## Crppa (D-ribitol-5-phosphate cytidylyltransferase) in Rattus norvegicus [Q5S6T3]

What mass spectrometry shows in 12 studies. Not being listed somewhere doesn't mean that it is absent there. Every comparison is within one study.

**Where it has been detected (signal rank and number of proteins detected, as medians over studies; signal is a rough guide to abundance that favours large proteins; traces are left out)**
* left ventricle  rank 2200 of 5400 (1 study)
* right ventricle  rank 2300 of 5300 (1 study)
* right atrium  rank 2500 of 5700 (1 study)
* left atrium  rank 2500 of 5600 (1 study)
* heart  rank 2700 of 5500 (4 studies, 1900 to 4000)
* lateral septum  rank 2500 of 3800 (1 study)
* trigeminal ganglion  rank 3100 of 4800 (1 study)
* spinal cord  rank 3900 of 6000 (2 studies, 3200 to 4500)
* hippocampus  rank 4500 of 8000 (3 studies, 3100 to 4900)